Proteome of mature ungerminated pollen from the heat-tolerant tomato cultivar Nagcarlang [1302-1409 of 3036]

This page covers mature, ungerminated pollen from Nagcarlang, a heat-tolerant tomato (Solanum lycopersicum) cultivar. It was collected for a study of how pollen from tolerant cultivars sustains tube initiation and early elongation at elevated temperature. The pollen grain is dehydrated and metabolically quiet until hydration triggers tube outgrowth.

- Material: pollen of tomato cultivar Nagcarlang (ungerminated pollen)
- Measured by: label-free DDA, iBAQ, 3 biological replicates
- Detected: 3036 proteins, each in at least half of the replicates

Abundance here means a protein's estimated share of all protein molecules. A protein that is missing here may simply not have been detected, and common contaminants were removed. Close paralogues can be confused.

- BVC80_1653g83 Solyc05g053560.4.1 Cellulose synthase (AHRD V3.3 *** A0A200PSS6_9MAGN) from Macleaya cordata — 51 ppm
- BVC80_1835g788 Solyc05g054490.3.1 3-oxo-5-alpha-steroid 4-dehydrogenase (AHRD V3.3 *** A0A200R6L0_9MAGN) from Macleaya cordata — 51 ppm
- Solyc03g123800.3.1MAPkinasekinase2 Solyc03g123800.3.1 MAP kinase kinase 2 — 51 ppm
- LOC109007059 Solyc01g104600.4.1 COP9 signalosome complex subunit 8 (AHRD V3.3 *** A0A2I4GE15_9ROSI) from Juglans regia — 50 ppm
- A0A2I0XGI5 Solyc05g014560.3.1 3-oxoacyl-[acyl-carrier-protein] reductase, chloroplastic (AHRD V3.3 *** A0A2I0XGI5_9ASPA),Pfam:PF13561 from Dendrobium catenatum — 50 ppm
- LOC100217040 Solyc11g069180.2.1 Isovaleryl-CoA dehydrogenase (AHRD V3.3 *** B4FQ64_MAIZE) from Zea mays — 50 ppm
- T459_01359 Solyc01g091730.3.1 Peroxisomal membrane protein 11E (AHRD V3.3 *** A0A1U8GV12_CAPAN) from Capsicum annuum — 50 ppm
- Solyc03g097010.3.1NADHdehydrogenase[ubiq Solyc03g097010.3.1 NADH dehydrogenase [ubiquinone] iron-sulfur protein 6, mitochondrial (AHRD V3.3 *** A0A2G3CXC6_CAPCH) — 50 ppm
- T459_34034 Solyc02g090860.3.1 Phenylalanine--tRNA ligase alpha subunit (AHRD V3.3 *** A0A2G2XXC1_CAPAN) from Capsicum annuum — 50 ppm
- Q941H8 Solyc02g088790.3.1 RNA-binding protein (AHRD V3.3 *-* Q941H8_SOLTU) from Solanum lycopersicum — 50 ppm
- T459_15363 Solyc05g054100.3.1 ER membrane protein complex subunit 3 (AHRD V3.3 *** A0A1U8F473_CAPAN) from Capsicum annuum — 50 ppm
- T459_24343 Solyc07g039450.3.1 Translation machinery-associated protein 22 (AHRD V3.3 *** A0A1U8DZC1_CAPAN) from Capsicum annuum — 50 ppm
- A0A2I4E4T7 Solyc10g074880.3.1 protein RETICULATA-RELATED 3, chloroplastic-like (AHRD V3.3 *** A0A2I4E4T7_9ROSI) from Juglans regia — 49 ppm
- BVC80_9093g56 Solyc10g085200.2.1 Acyl-CoA oxidase/dehydrogenase (AHRD V3.3 *** A0A200PWV2_9MAGN) from Macleaya cordata — 49 ppm
- Solyc04g049350.4.1chorismatesynthase.1 Solyc04g049350.4.1 chorismate synthase.1 — 49 ppm
- CQW23_10960 Solyc04g080080.3.1 Glycosyltransferase (AHRD V3.3 *** A0A2G2X173_CAPBA) from Capsicum baccatum — 49 ppm
- PHOS32 Solyc10g006760.3.1 Adenine nucleotide alpha hydrolases-like superfamily protein (AHRD V3.3 *** A0A1P8BH78_ARATH) from Arabidopsis thaliana — 49 ppm
- LOC116212402 Solyc02g070510.3.1 Proteasome subunit alpha type (AHRD V3.3 *** A0A218W7U7_PUNGR) from Punica granatum — 49 ppm
- Solyc07g007600.3.1vacuolar-typeH+-pyroph Solyc07g007600.3.1 vacuolar-type H+-pyrophosphatase — 49 ppm
- Solyc11g011380.2.1glutaminesynthetase Solyc11g011380.2.1 glutamine synthetase — 49 ppm
- Solyc09g007230.3.1Zincfingertranscriptio Solyc09g007230.3.1 Zinc finger transcription factor 53 — 49 ppm
- CQW23_16873 Solyc07g014700.4.1 Dolichyl-diphosphooligosaccharide--protein glycosyltransferase subunit 2 (AHRD V3.3 *** A0A2G2WC86_CAPBA) from Capsicum baccatum — 49 ppm
- Solyc11g006350.1.1aspatatecarbamoyltrans Solyc11g006350.1.1 aspatate carbamoyltransferase — 49 ppm
- T459_10669 Solyc03g118170.3.1 Glycine--tRNA ligase (AHRD V3.3 *** A0A2G3A2W4_CAPAN) from Capsicum annuum — 49 ppm
- StG6PDH Solyc05g015950.3.1 Glucose-6-phosphate 1-dehydrogenase (AHRD V3.3 *** Q8H9C8_SOLTU) from Solanum lycopersicum — 49 ppm
- A0A2I4FR69 Solyc11g011880.2.1 cysteine-rich receptor-like protein kinase 2 (AHRD V3.3 *** A0A2I4FR69_9ROSI) from Juglans regia — 48 ppm
- CQW23_12593 Solyc05g050750.1.1 Calmodulin-like protein 5 (AHRD V3.3 *** A0A2G2WT11_CAPBA) from Capsicum baccatum — 48 ppm
- plc2 Solyc06g051620.3.1 Phosphoinositide phospholipase C (AHRD V3.3 *** O49951_SOLTU) from Solanum lycopersicum — 48 ppm
- T459_05898 Solyc02g080820.3.1 Peroxisomal membrane protein PMP22 (AHRD V3.3 *** A0A1U8FN47_CAPAN) from Capsicum annuum — 48 ppm
- Os02g0565200 Solyc04g072032.1.1 Microsomal signal peptidase 25 kDa subunit(SPC25)-like protein (AHRD V3.3 *** Q6Z7E3_ORYSJ) from Oryza sativa — 48 ppm
- L195_g002444 Solyc08g077290.1.1 DnaJ subfamily c member 2-like protein (AHRD V3.3 *** A0A2K3NSH6_TRIPR) from Trifolium pratense — 48 ppm
- T459_09466 Solyc03g112070.4.1 D-3-phosphoglycerate dehydrogenase (AHRD V3.3 *** A0A1U8FY27_CAPAN) from Capsicum annuum — 48 ppm
- A0A2G3CDP2 Solyc04g015150.4.1 Phosphoglycolate phosphatase (AHRD V3.3 *** A0A2G3CDP2_CAPCH) — 48 ppm
- LOC109021652 Solyc02g093370.3.1 altered inheritance of mitochondria protein 32-like (AHRD V3.11 *** tr from Juglans regia — 48 ppm
- G5DWK6 Solyc04g071880.3.1 Pyrophosphate-energized membrane proton pump (AHRD V3.3 *** G5DWK6_SILLA) from Silene latifolia — 48 ppm
- Solyc07g062530.3.1phosphoenolpyruvatecar Solyc07g062530.3.1 phosphoenolpyruvate carboxylase 2 — 48 ppm
- ALDH22A1 Solyc12g099290.2.1 Aldehyde dehydrogenase (AHRD V3.3 *** F4JC27_ARATH) from Arabidopsis thaliana — 47 ppm
- Solyc11g069040.3.1glyoxalase1 Solyc11g069040.3.1 glyoxalase 1 — 47 ppm
- T459_06063 Solyc02g081380.3.1 Ras-related protein Rab-5C (AHRD V3.3 *** A0A2G3A9R5_CAPAN) from Capsicum annuum — 47 ppm
- A0A2G3CDP8 Solyc04g014570.3.1 Transmembrane 9 superfamily member (AHRD V3.3 *** A0A2G3CDP8_CAPCH) — 47 ppm
- A0A2G3BEC1 Solyc10g055470.2.1 Beta-galactosidase (AHRD V3.3 *** A0A2G3BEC1_CAPCH) — 47 ppm
- A0A2G3D1K3 Solyc02g063340.1.1 Polcalcin Nic t 2 (AHRD V3.3 *** A0A2G3D1K3_CAPCH) — 47 ppm
- tobADH1 Solyc04g064710.3.1 Alcohol dehydrogenase (AHRD V3.3 *** Q42953_TOBAC) from Nicotiana tabacum — 47 ppm
- BVC80_1829g73 Solyc08g006140.4.1 Protein kinase domain (AHRD V3.11 *** tr from Macleaya cordata — 47 ppm
- At1g33490 Solyc06g064450.3.1 E3 ubiquitin-protein ligase (AHRD V3.3 *** Q9C803_ARATH) from Arabidopsis thaliana — 47 ppm
- L195_g003153 Solyc05g054980.3.1 Serine/threonine protein phosphatase 2A regulatory subunit B subunit alpha-like protein (AHRD V3.3 *** A0A2K3NUG4_TRIPR) from Trifolium pratense — 47 ppm
- CTI12_AA193300 Solyc09g005920.5.1 Lung seven transmembrane receptor family protein (AHRD V3.11 *** tr from Artemisia annua — 47 ppm
- T459_09672 Solyc03g082600.4.1 Cytochrome b5 (AHRD V3.3 *** A0A2G3A011_CAPAN) from Capsicum annuum — 47 ppm
- Solyc06g084260.3.1Fatty-acid-bindingprot Solyc06g084260.3.1 Fatty-acid-binding protein.1 — 47 ppm
- Solyc11g011220.2.1transmembraneprotein(P Solyc11g011220.2.1 transmembrane protein (Protein of unknown function DUF2359%2C transmembrane) (AHRD V3.3 *** AT1G23170.2) — 47 ppm
- T459_09034 Solyc12g015740.2.1 Transmembrane emp24 domain-containing protein p24beta2 (AHRD V3.3 *** A0A2G2ZY86_CAPAN) from Capsicum annuum — 46 ppm
- A0A2G3CCR7 Solyc03g111850.3.1 Indole-3-glycerol phosphate synthase (AHRD V3.3 *** A0A2G3CCR7_CAPCH) — 46 ppm
- A0A2G3C072 Solyc08g075310.4.1 AP-4 complex subunit epsilon (AHRD V3.3 *** A0A2G3C072_CAPCH) — 46 ppm
- G1XXB6 Solyc01g100410.3.1 Iron-sulfur cluster insertion protein erpA (AHRD V3.3 *** G1XXB6_9PROT) — 46 ppm
- CFOL_v3_36196 Solyc02g085490.2.1 DUF620 domain-containing protein (AHRD V3.3 *** A0A1Q3DK00_CEPFO) from Cephalotus follicularis — 46 ppm
- CQW23_17984 Solyc07g064810.3.1 Imidazole glycerol phosphate synthase hisHF (AHRD V3.3 *** A0A2G2WFL7_CAPBA) from Capsicum baccatum — 46 ppm
- A0A2G3D1G2 Solyc03g120990.3.1 Malic enzyme (AHRD V3.3 *** A0A2G3D1G2_CAPCH) — 46 ppm
- A0A2G3D7Y7 Solyc02g085050.3.1 Soluble inorganic pyrophosphatase (AHRD V3.3 *** A0A2G3D7Y7_CAPCH) — 46 ppm
- LOC100284811 Solyc11g066290.2.1 Phosphatase DCR2 (AHRD V3.3 *** B6TXQ1_MAIZE) from Zea mays — 46 ppm
- CTI12_AA090440 Solyc08g066420.1.1 Polyketide cyclase/dehydrase and lipid transport superfamily protein (AHRD V3.3 *** A0A2U1PZR8_ARTAN) from Artemisia annua — 46 ppm
- YSL3 Solyc02g005340.5.1 Yellow stripe-like protein (AHRD V3.11 *** tr from Rosa hybrid — 46 ppm
- CTI12_AA593370 Solyc01g108530.3.1 Alpha/beta-Hydrolases superfamily protein (AHRD V3.3 *** A0A2U1KK17_ARTAN) from Artemisia annua — 45 ppm
- CFOL_v3_13682 Solyc09g098120.3.1 DUF1264 domain-containing protein (AHRD V3.3 *** A0A1Q3BQQ5_CEPFO) from Cephalotus follicularis — 45 ppm
- Solyc01g102800.3.1Histidine--tRNAligase Solyc01g102800.3.1 Histidine--tRNA ligase, cytoplasmic (AHRD V3.3 *** A0A2G3BUL7_CAPCH) — 45 ppm
- Solyc07g005810.3.1Eukaryotictranslationi Solyc07g005810.3.1 Eukaryotic translation initiation factor isoform 4G.1 — 45 ppm
- T459_16713 Solyc09g083370.3.1 40S ribosomal protein S15 (AHRD V3.3 *** A0A2G2Z9S5_CAPAN) from Capsicum annuum — 45 ppm
- Solyc05g018150.3.1proteinphosphatase.1 Solyc05g018150.3.1 protein phosphatase.1 — 45 ppm
- B6T9E7 Solyc06g082120.5.1 Ran-binding protein 1 (AHRD V3.11 *** tr from Zea mays — 45 ppm
- Solyc01g067750.3.1dehydroquinatedehydrat Solyc01g067750.3.1 dehydroquinate dehydratase/shikimate:NADP oxidoreductase — 45 ppm
- Os09g0440300 Solyc03g122310.4.1 Aldehyde dehydrogenase (AHRD V3.3 *** Q69P84_ORYSJ) from Oryza sativa — 44 ppm
- T459_31946 Solyc01g106050.4.1 Dynamin-related protein 3B (AHRD V3.3 *** A0A2G2Y3C9_CAPAN) from Capsicum annuum — 44 ppm
- LOC108998620 Solyc03g025780.3.1 O-glucosyltransferase rumi homolog (AHRD V3.3 *** A0A2I4FGK6_9ROSI) from Juglans regia — 44 ppm
- CTI12_AA044700 Solyc12g056780.2.1 HSP20-like chaperone (AHRD V3.3 *** A0A2U1QD54_ARTAN) from Artemisia annua — 44 ppm
- Solyc03g007340.5.1polypyrimidinetract-bi — 44 ppm
- CQW23_26430 Solyc05g024340.1.1 Exocyst subunit Exo70 family protein (AHRD V3.3 *** A0A2G2VNR9_CAPBA) from Capsicum baccatum — 44 ppm
- A0A1U8EBI0 Solyc01g090693.1.1 3-hydroxyisobutyryl-CoA hydrolase-like protein 1, mitochondrial (AHRD V3.3 *** A0A1U8EBI0_CAPAN) from Capsicum annuum — 44 ppm
- E5GCB2 Solyc03g121640.3.1 Chaperonin-60 kDa protein (AHRD V3.3 *** E5GCB2_CUCME) from Cucumis melo — 44 ppm
- A0A2I4GME8 Solyc03g120350.3.1 N-alpha-acetyltransferase 15, NatA auxiliary subunit-like (AHRD V3.3 *** A0A2I4GME8_9ROSI) from Juglans regia — 44 ppm
- A0A2G3D5W1 Solyc02g079060.3.1 Eukaryotic translation initiation factor 3 subunit J (AHRD V3.3 *** A0A2G3D5W1_CAPCH) — 43 ppm
- BVC80_1835g713 Solyc09g005700.3.1 Diaminopimelate epimerase (AHRD V3.3 *** A0A200R6G6_9MAGN) from Macleaya cordata — 43 ppm
- BVC80_1835g454 Solyc10g079270.3.1 Alpha carbonic anhydrase (AHRD V3.3 *** A0A200R5P3_9MAGN) from Macleaya cordata — 43 ppm
- LOC109012902 Solyc02g014530.4.1 glycerophosphodiester phosphodiesterase GDPDL6-like (AHRD V3.3 *** A0A2I4H2H1_9ROSI) from Juglans regia — 43 ppm
- LOC100272872 Solyc07g014640.3.1 Galactokinase (AHRD V3.3 *** B6U8E6_MAIZE) from Zea mays — 43 ppm
- Solyc04g011440.4.1ethylene-responsivehea Solyc04g011440.4.1 ethylene-responsive heat shock protein cognate 70 — 43 ppm
- T459_30371 Solyc04g050240.3.1 Vacuolar protein sorting-associated protein 26B (AHRD V3.3 *** A0A2G2Y850_CAPAN) from Capsicum annuum — 43 ppm
- A0A200QPY2 Solyc04g005150.5.1 Uridine kinase (AHRD V3.11 *** tr from Macleaya cordata — 43 ppm
- T459_19637 Solyc12g009250.4.1 10 kDa chaperonin (AHRD V3.11 *** tr from Capsicum annuum — 43 ppm
- Solyc04g080190.3.1Outerenvelopeporeprote Solyc04g080190.3.1 Outer envelope pore protein 24, chloroplastic (AHRD V3.3 *** A0A2G3AX36_CAPCH) — 43 ppm
- BVC80_209g265 Solyc12g008570.3.1 Arginine-tRNA ligase (AHRD V3.3 *** A0A200QDP6_9MAGN) from Macleaya cordata — 43 ppm
- M569_01805 Solyc12g005460.3.1 Rapid alkalinization factor (AHRD V3.11 *** tr from Genlisea aurea — 43 ppm
- Solyc02g081730.3.13beta-hydroxysteroid-d Solyc02g081730.3.1 3beta-hydroxysteroid-dehydrogenase/decarboxylase isoform.1 — 43 ppm
- T459_09591 Solyc03g083390.5.1 Nuclear migration protein nudC (AHRD V3.11 *** tr from Capsicum annuum — 43 ppm
- CTI12_AA333920 Solyc04g005030.4.1 Phosphoglucosamine mutase family protein (AHRD V3.3 *** A0A2U1MUU8_ARTAN) from Artemisia annua — 43 ppm
- Solyc09g091750.3.126Sproteasomenon-ATPas Solyc09g091750.3.1 26S proteasome non-ATPase regulatory subunit.1 — 42 ppm
- DM860_005132 Solyc03g058960.1.1 Inositol hexakisphosphate and diphosphoinositol-pentakisphosphate kinase (AHRD V3.3 *-* A0A328DS98_9ASTE) from Cuscuta australis — 42 ppm
- A0A2I4GBM4 Solyc12g019490.2.1 acyl-coenzyme A thioesterase 9, mitochondrial-like isoform X2 (AHRD V3.3 *** A0A2I4GBM4_9ROSI) from Juglans regia — 42 ppm
- LOC109007375 Solyc09g008610.4.1 ER membrane protein complex subunit 1-like (AHRD V3.3 *** A0A2I4GFA7_9ROSI) from Juglans regia — 42 ppm
- A0A2G3DC30 Solyc08g078140.3.1 Ubiquitin carboxyl-terminal hydrolase (AHRD V3.3 *** A0A2G3DC30_CAPCH) — 42 ppm
- A0A2G3BHB1 Solyc10g081060.2.1 Syntaxin (AHRD V3.3 *** A0A2G3BHB1_CAPCH) — 42 ppm
- PUX10_2 Solyc08g082970.5.1 Plant ubx domain-containing protein 10 (AHRD V3.11 *** tr from Nicotiana attenuata — 42 ppm
- CQW23_14609 Solyc06g060250.3.1 Aldehyde dehydrogenase (AHRD V3.3 *** A0A2G2WJP7_CAPBA) from Capsicum baccatum — 42 ppm
- T459_29417 Solyc03g059030.4.1 CDK5RAP3-like protein (AHRD V3.3 *** A0A2G2Y5I9_CAPAN) from Capsicum annuum — 42 ppm
- Solyc08g078690.3.1Vesicle-associatedprot Solyc08g078690.3.1 Vesicle-associated protein 1.1 — 42 ppm
- A0A2K3MPU1 Solyc03g121860.1.1 Mitochondrial import inner membrane translocase subunit TIM23-like protein (AHRD V3.3 *** A0A2K3MPU1_TRIPR),Pfam:PF02466 from Trifolium pratense — 42 ppm
- Solyc07g065840.2.1molecularchaperoneHsp9 Solyc07g065840.2.1 molecular chaperone Hsp90-2 — 42 ppm
- Solyc03g071750.3.13-phosphoinositide-dep Solyc03g071750.3.1 3-phosphoinositide-dependent protein kinase.1 — 42 ppm
- CQW23_05542 Solyc10g008200.4.1 Tyrosine aminotransferase (AHRD V3.3 *** A0A2G2XHT7_CAPBA) from Capsicum baccatum — 42 ppm
- CTI12_AA555380 Solyc02g023990.3.1 NAD(P)-binding Rossmann-fold superfamily protein (AHRD V3.3 *** A0A2U1KWY0_ARTAN) from Artemisia annua — 42 ppm